== Protein content of Salmonella Typhimurium VNP20009 whole bacteria, wild-type and MsgA mutant pooled [1-285 of 2280] ==

VNP20009 is an attenuated Salmonella enterica serovar Typhimurium strain, engineered with deletions in msbB and purI, that has been studied as a tumour-targeting bacterium. MsgA is a gene linked to Salmonella virulence, and its mutation weakens the bacterium. Wild-type and MsgA-mutant bacteria were lysed by sonication in detergent buffer, and the soluble proteins of both strains are pooled here to show what the cells contain overall.

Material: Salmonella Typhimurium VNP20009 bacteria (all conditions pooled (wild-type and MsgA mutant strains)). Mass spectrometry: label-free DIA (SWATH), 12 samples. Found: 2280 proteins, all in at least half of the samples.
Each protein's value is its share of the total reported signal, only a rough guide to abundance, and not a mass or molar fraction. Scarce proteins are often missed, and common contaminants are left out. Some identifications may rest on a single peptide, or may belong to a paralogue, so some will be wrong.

tufA (Elongation factor Tu): 23000 ppm; acpP (Acyl carrier protein): 18000 ppm; ompA (Outer membrane protein A): 17000 ppm; rplL (Large ribosomal subunit protein bL12): 11000 ppm; rplD (Large ribosomal subunit protein uL4): 11000 ppm; hupA (DNA-binding protein HU-alpha): 9400 ppm; hupB (DNA-binding protein HU-beta): 9100 ppm; groEL (Chaperonin GroEL): 8400 ppm; rplV (Large ribosomal subunit protein uL22): 8400 ppm; rpsQ (Small ribosomal subunit protein uS17): 8000 ppm; rplE (Large ribosomal subunit protein uL5): 7800 ppm; gapA (Glyceraldehyde-3-phosphate dehydrogenase): 7700 ppm; cspC (Cold shock-like protein CspC): 7700 ppm; lpp1 (Major outer membrane lipoprotein Lpp 1): 7100 ppm; deoC (Deoxyribose-phosphate aldolase): 7100 ppm; rplU (Large ribosomal subunit protein bL21): 6900 ppm; pflB (Formate acetyltransferase): 6700 ppm; rplQ (Large ribosomal subunit protein bL17): 6500 ppm; rplJ (Large ribosomal subunit protein uL10): 6400 ppm; rplI (Large ribosomal subunit protein bL9): 6400 ppm; rplX (Large ribosomal subunit protein uL24): 6400 ppm; rpsO (Small ribosomal subunit protein uS15): 6000 ppm; rpsE (Small ribosomal subunit protein uS5): 6000 ppm; rplA (Large ribosomal subunit protein uL1): 6000 ppm; rpsH (Small ribosomal subunit protein uS8): 6000 ppm; rplR (Large ribosomal subunit protein uL18): 5900 ppm; yfiA (Ribosome associated factor): 5800 ppm.
rpsA (30S ribosomal protein S1): 5700 ppm; rpsG (Small ribosomal subunit protein uS7): 5700 ppm; pgk (Phosphoglycerate kinase): 5600 ppm; aspA (Aspartate ammonia-lyase): 5500 ppm; groES (Co-chaperonin GroES): 5400 ppm; rpmB (Large ribosomal subunit protein bL28): 5300 ppm; rpsJ (Small ribosomal subunit protein uS10): 5000 ppm; STM0402 (Alkyl hydroperoxide reductase protein C22): 5000 ppm; rpsD (Small ribosomal subunit protein uS4): 5000 ppm; rpmD (Large ribosomal subunit protein uL30): 4800 ppm; rplF (Large ribosomal subunit protein uL6): 4800 ppm; rpsI (Small ribosomal subunit protein uS9): 4800 ppm; rplK (Large ribosomal subunit protein uL11): 4700 ppm; rpsR (Small ribosomal subunit protein bS18): 4700 ppm; rplC (Large ribosomal subunit protein uL3): 4700 ppm; fusA (Elongation factor G): 4600 ppm; eno (Enolase): 4600 ppm; tsf (Elongation factor Ts): 4500 ppm; mdh (Malate dehydrogenase): 4500 ppm; rpsM (Small ribosomal subunit protein uS13): 4500 ppm; deoA (Thymidine phosphorylase): 4400 ppm; glpK (Glycerol kinase): 4300 ppm; aceE (Pyruvate dehydrogenase E1 component): 4300 ppm; rpsC (Small ribosomal subunit protein uS3): 4300 ppm; rplN (Large ribosomal subunit protein uL14): 4200 ppm; rplB (Large ribosomal subunit protein uL2): 4200 ppm; cspE (RNA chaperone, negative regulator of cspA transcription): 4200 ppm.
rpsU (Small ribosomal subunit protein bS21): 4200 ppm; rpsK (Small ribosomal subunit protein uS11): 4100 ppm; rpsS (Small ribosomal subunit protein uS19): 4000 ppm; deoD (Purine nucleoside phosphorylase DeoD-type): 4000 ppm; rplT (Large ribosomal subunit protein bL20): 3900 ppm; rplM (Large ribosomal subunit protein uL13): 3800 ppm; rpsL (Small ribosomal subunit protein uS12): 3800 ppm; tig (Trigger factor): 3800 ppm; fabB (3-oxoacyl-[acyl-carrier-protein] synthase 1): 3800 ppm; deoB (Phosphopentomutase): 3700 ppm; rpsB (Small ribosomal subunit protein uS2): 3700 ppm; rpsF (Small ribosomal subunit protein bS6): 3700 ppm; atpA (ATP synthase subunit alpha): 3700 ppm; rplS (Large ribosomal subunit protein bL19): 3600 ppm; fliC/fljB (Flagellin): 3500 ppm; hns (DNA-binding protein H-NS): 3500 ppm; ridA (2-iminobutanoate/2-iminopropanoate deaminase): 3500 ppm; rpoA (DNA-directed RNA polymerase subunit alpha): 3400 ppm; trxA (Thioredoxin 1): 3400 ppm; talB (Transaldolase B): 3400 ppm; rpsT (Small ribosomal subunit protein bS20): 3400 ppm; dnaK (Chaperone protein DnaK): 3200 ppm; rpsP (Small ribosomal subunit protein bS16): 3100 ppm; rplO (Large ribosomal subunit protein uL15): 3100 ppm; ahpC (Alkyl hydroperoxide reductase C): 3000 ppm; grcA (Autonomous glycyl radical cofactor): 2900 ppm; crr (PTS system glucose-specific EIIA component): 2800 ppm.
cadA (Inducible lysine decarboxylase): 2800 ppm; fba (Fructose-bisphosphate aldolase): 2800 ppm; rplY (Large ribosomal subunit protein bL25): 2700 ppm; rplP (Large ribosomal subunit protein uL16): 2700 ppm; rpmG (Large ribosomal subunit protein bL33): 2700 ppm; rpmC (Large ribosomal subunit protein uL29): 2700 ppm; sodB (Superoxide dismutase [Fe]): 2700 ppm; fabG (3-oxoacyl-[acyl-carrier-protein] reductase FabG): 2600 ppm; tpx (Thiol peroxidase): 2500 ppm; cspA (Cold shock protein CspA): 2500 ppm; osmY (Osmotically-inducible protein Y): 2400 ppm; atpD (ATP synthase subunit beta): 2400 ppm; rfbH (Lipopolysaccharide biosynthesis protein RfbH): 2400 ppm; ppa (Inorganic pyrophosphatase): 2300 ppm; gcvH (Glycine cleavage system H protein): 2300 ppm; aceF (Acetyltransferase component of pyruvate dehydrogenase complex): 2300 ppm; icdA (Isocitrate dehydrogenase [NADP]): 2300 ppm; slyD (Peptidyl-prolyl cis-trans isomerase): 2200 ppm; stpA (DNA-binding protein StpA): 2200 ppm; aspC (Aspartate aminotransferase): 2200 ppm; STM3767 (Cytoplasmic protein): 2200 ppm, found in 11 of 12; asnS (Asparagine--tRNA ligase): 2100 ppm; acnB (Aconitate hydratase B): 2100 ppm; lpdA (Dihydrolipoyl dehydrogenase): 2100 ppm; ptsI (Phosphoenolpyruvate-protein phosphotransferase): 2100 ppm; tktA (Transketolase): 2100 ppm; uspA (Universal stress protein A): 2000 ppm.
grpE (Protein GrpE): 2000 ppm; adk (Adenylate kinase): 2000 ppm; rho (Transcription termination factor Rho): 2000 ppm; pykF (Pyruvate kinase I): 2000 ppm; proA (Gamma-glutamyl phosphate reductase): 2000 ppm; narH (nitrate reductase (quinone)): 1900 ppm; pfkA (ATP-dependent 6-phosphofructokinase): 1900 ppm; rfbM (Mannose-1-phosphate guanylyltransferase RfbM): 1900 ppm; moaB (Molybdenum cofactor biosynthesis protein B): 1900 ppm; accB (Biotin carboxyl carrier protein of acetyl-CoA carboxylase): 1900 ppm; sucB (Dihydrolipoyllysine-residue succinyltransferase component of 2-oxoglutarate dehydrogenase complex): 1900 ppm; yccJ (Cytoplasmic protein): 1800 ppm; rpoC (DNA-directed RNA polymerase subunit beta'): 1800 ppm; tdcE (Formate acetyltransferase): 1800 ppm; pckA (Phosphoenolpyruvate carboxykinase (ATP)): 1800 ppm; fabI (Enoyl-[acyl-carrier-protein] reductase [NADH] FabI): 1800 ppm; gltA (Citrate synthase): 1700 ppm; crp (cAMP-activated global transcriptional regulator CRP): 1700 ppm; htpG (Chaperone protein HtpG): 1700 ppm; sucD (Succinate--CoA ligase [ADP-forming] subunit alpha): 1700 ppm; gpt (Xanthine-guanine phosphoribosyltransferase): 1700 ppm; serS (Serine--tRNA ligase): 1600 ppm; gpmA (2,3-bisphosphoglycerate-dependent phosphoglycerate mutase): 1600 ppm; skp (Chaperone protein Skp): 1600 ppm; fkpA (Peptidyl-prolyl cis-trans isomerase): 1600 ppm; rpsN (Small ribosomal subunit protein uS14): 1600 ppm; narG (nitrate reductase (quinone)): 1600 ppm.
uspF (Universal stress protein F): 1600 ppm; manX (PTS system mannose-specific EIIAB component): 1500 ppm; prs (Ribose-phosphate pyrophosphokinase): 1500 ppm; rpmA (Large ribosomal subunit protein bL27): 1500 ppm; dcuB (C4-dicarboxylate transporter): 1500 ppm; ihfA (Integration host factor subunit alpha): 1500 ppm; lysS (Lysine--tRNA ligase): 1500 ppm; zapB (Cell division protein ZapB): 1500 ppm; tpiA (Triosephosphate isomerase): 1500 ppm; metK (S-adenosylmethionine synthase): 1400 ppm; glpQ (glycerophosphodiester phosphodiesterase): 1400 ppm; yajC (Sec translocon accessory complex subunit YajC): 1400 ppm; pnp (Polyribonucleotide nucleotidyltransferase): 1400 ppm; rpoB (DNA-directed RNA polymerase subunit beta): 1400 ppm; STM1119 (NAD(P)H dehydrogenase (quinone)): 1400 ppm; thrS (Threonine--tRNA ligase): 1400 ppm; nusG (Transcription termination/antitermination protein NusG): 1400 ppm; sucC (Succinate--CoA ligase [ADP-forming] subunit beta): 1400 ppm; infB (Translation initiation factor IF-2): 1300 ppm; arcA (Aerobic respiration control protein ArcA): 1300 ppm; sdhB (Succinate dehydrogenase iron-sulfur subunit): 1300 ppm; bcp (thioredoxin-dependent peroxiredoxin): 1300 ppm; ecnB (Entericidin B): 1300 ppm; grxC (Glutaredoxin): 1300 ppm; STM0327 (Cytoplasmic protein): 1300 ppm; frr (Ribosome-recycling factor): 1300 ppm; osmE (Osmotically-inducible putative lipoprotein OsmE): 1300 ppm.
nusA (Transcription termination/antitermination protein NusA): 1300 ppm; fabF (3-oxoacyl-[acyl-carrier-protein] synthase 2): 1300 ppm; glyA (Serine hydroxymethyltransferase): 1300 ppm; iscS (Cysteine desulfurase IscS): 1300 ppm; secD (Protein translocase subunit SecD): 1300 ppm; atpG (ATP synthase gamma chain): 1300 ppm; eda (KHG/KDPG aldolase): 1300 ppm; rbsB (Ribose import binding protein RbsB): 1200 ppm; tdcB (L-threonine dehydratase catabolic TdcB): 1200 ppm; grxB (Glutaredoxin 2): 1200 ppm; glpB (Anaerobic glycerol-3-phosphate dehydrogenase subunit B): 1200 ppm; pta (Phosphate acetyltransferase): 1200 ppm; adhE (Aldehyde-alcohol dehydrogenase): 1200 ppm; clpX (ATP-dependent Clp protease ATP-binding subunit ClpX): 1200 ppm; gnd (6-phosphogluconate dehydrogenase, decarboxylating): 1200 ppm; clpB (Chaperone protein ClpB): 1200 ppm; valS (Valine--tRNA ligase): 1200 ppm; secB (Protein-export protein SecB): 1200 ppm; sdhA (Succinate dehydrogenase flavoprotein subunit): 1200 ppm; gcvP (Glycine dehydrogenase (decarboxylating)): 1200 ppm; ycfF (Purine nucleoside phosphoramidase): 1200 ppm; uspG (Universal stress protein G): 1100 ppm; glpA (Glycerol-3-phosphate dehydrogenase): 1100 ppm; lrp (Leucine-responsive regulatory protein): 1100 ppm; purA (Adenylosuccinate synthetase): 1100 ppm; pepN (Aminopeptidase N): 1100 ppm; ackA (Acetate kinase AckA): 1100 ppm.
glpD (Glycerol-3-phosphate dehydrogenase): 1100 ppm; hldD (ADP-L-glycero-D-manno-heptose-6-epimerase): 1000 ppm; STM4540 (Glucosamine-fructose-6-phosphate aminotransferase): 1000 ppm; minD (Septum site-determining protein MinD): 1000 ppm; nanA (N-acetylneuraminate lyase): 1000 ppm; fumA (Fumarate hydratase class I, aerobic): 1000 ppm; dapD (2,3,4,5-tetrahydropyridine-2,6-dicarboxylate N-succinyltransferase): 1000 ppm; phoP (Virulence transcriptional regulatory protein PhoP): 1000 ppm; minE (Cell division topological specificity factor): 1000 ppm; pyrH (Uridylate kinase): 990 ppm; fis (DNA-binding protein Fis): 990 ppm; fumB (Fumarate hydratase class I): 990 ppm; fabA (3-hydroxydecanoyl-[acyl-carrier-protein] dehydratase): 980 ppm; luxS (S-ribosylhomocysteine lyase): 980 ppm; cspJ (Cold shock-like protein CspJ): 970 ppm; ydfG (NADP-dependent 3-hydroxy acid dehydrogenase YdfG): 970 ppm; gcvT (Aminomethyltransferase): 950 ppm; infA (Translation initiation factor IF-1): 950 ppm; dksA (RNA polymerase-binding transcription factor DksA): 950 ppm; accC (Biotin carboxylase): 940 ppm; cydA (Cytochrome d terminal oxidase, polypeptide subunit I): 930 ppm; pps (Phosphoenolpyruvate synthase): 920 ppm; speF (ornithine decarboxylase): 920 ppm; ptsG (PTS system glucose-specific EIICB component): 920 ppm; fbp (Fructose-1,6-bisphosphatase class 1): 910 ppm; efp (Elongation factor P): 900 ppm; yqjD (Inner membrane protein): 900 ppm.
ribH (6,7-dimethyl-8-ribityllumazine synthase): 890 ppm; pyrG (CTP synthase): 890 ppm; trxB (Thioredoxin reductase): 890 ppm; pal (Peptidoglycan-associated lipoprotein): 880 ppm; fabZ (3-hydroxyacyl-[acyl-carrier-protein] dehydratase FabZ): 880 ppm; rfbG (CDP-glucose 4,6-dehydratase): 880 ppm; ssb (Single-stranded DNA-binding protein 1): 870 ppm; yhbY (RNA-binding protein YhbY): 870 ppm; pgi (Glucose-6-phosphate isomerase): 860 ppm; ftsH (ATP-dependent zinc metalloprotease FtsH): 860 ppm; gmhA (Phosphoheptose isomerase): 860 ppm; accD (Acetyl-coenzyme A carboxylase carboxyl transferase subunit beta): 850 ppm; kdsA (2-dehydro-3-deoxyphosphooctonate aldolase): 850 ppm; sspA (Stringent starvation protein A): 850 ppm; ompR (DNA-binding dual transcriptional regulator OmpR): 840 ppm; upp (Uracil phosphoribosyltransferase): 830 ppm; ygiW (Protein YgiW): 830 ppm; yajQ (Cyclic di-GMP-binding protein YajQ): 830 ppm; greA (Transcription elongation factor GreA): 820 ppm; pepD (Cytosol non-specific dipeptidase): 810 ppm; tsx (Nucleoside-specific channel-forming protein Tsx): 810 ppm; glnB (Nitrogen regulatory protein P-II 1): 810 ppm; hslU (ATP-dependent protease ATPase subunit HslU): 800 ppm; yfbU (UPF0304 protein YfbU): 790 ppm; ppiB (Peptidyl-prolyl cis-trans isomerase): 790 ppm; dapA (4-hydroxy-tetrahydrodipicolinate synthase): 780 ppm; mreB (Cell shape-determining protein MreB): 770 ppm.
tar (Methyl-accepting chemotaxis protein II): 760 ppm; cueR (HTH-type transcriptional regulator CueR): 760 ppm, found in 10 of 12; serC (Phosphoserine aminotransferase): 760 ppm; acrA (Acridine efflux pump): 760 ppm; ileS (Isoleucine--tRNA ligase): 760 ppm; ndk (Nucleoside diphosphate kinase): 760 ppm; ispH (4-hydroxy-3-methylbut-2-enyl diphosphate reductase): 750 ppm; rfbF (Glucose-1-phosphate cytidylyltransferase): 750 ppm; dsbA (Thiol:disulfide interchange protein DsbA): 750 ppm; clpP (ATP-dependent Clp protease proteolytic subunit): 750 ppm; sucA (2-oxoglutarate dehydrogenase E1 component): 750 ppm; lon (Lon protease): 740 ppm; infC (Translation initiation factor IF-3): 740 ppm; galU (UTP--glucose-1-phosphate uridylyltransferase): 740 ppm; nagB (Glucosamine-6-phosphate deaminase): 740 ppm; gst (Glutathionine S-transferase): 740 ppm; ydhD (Glutaredoxin): 730 ppm; moaD (Molybdopterin synthase sulfur carrier subunit): 730 ppm; alaS (Alanine--tRNA ligase): 730 ppm; fklB (Peptidyl-prolyl cis-trans isomerase): 720 ppm; STM1795 (Glutamate dehydrogenase): 720 ppm; recA (Protein RecA): 720 ppm; gpmI (2,3-bisphosphoglycerate-independent phosphoglycerate mutase): 720 ppm; yeaD (Putative glucose-6-phosphate 1-epimerase): 710 ppm; rraA (Regulator of ribonuclease activity A): 700 ppm; STM2341 (Transketolase): 700 ppm; rpiA (Ribose-5-phosphate isomerase A): 700 ppm.
nuoC (NADH-quinone oxidoreductase subunit C/D): 690 ppm; degP (Periplasmic serine endoprotease DegP): 690 ppm; gltX (Glutamate--tRNA ligase): 680 ppm; frdA (Fumarate reductase flavoprotein subunit): 680 ppm; proS (Proline--tRNA ligase): 670 ppm; putA (Bifunctional protein PutA): 670 ppm; talA (Transaldolase A): 670 ppm; nusB (Transcription antitermination protein NusB): 670 ppm; proQ (RNA chaperone ProQ): 670 ppm; ftsZ (Cell division protein FtsZ): 660 ppm; yhcB (Z-ring associated protein G): 660 ppm; udp (Uridine phosphorylase): 660 ppm; plsB (Glycerol-3-phosphate acyltransferase): 660 ppm; manZ (Mannose-specific enzyme IID): 660 ppm; ygaU (Potassium binding protein Kbp): 650 ppm.

Translation machinery dominates the top of the list: elongation factor Tu, many large and small ribosomal subunit proteins, and elongation factors G and Ts; the chaperonin GroEL and co-chaperonin GroES also rank high. The abundant envelope proteins OmpA and Lpp, the nucleoid proteins HU-alpha and HU-beta, and acyl carrier protein also rank highly, as is typical for an enterobacterial proteome. Glycolytic enzymes (GAPDH, phosphoglycerate kinase, enolase) and formate acetyltransferase are prominent as well.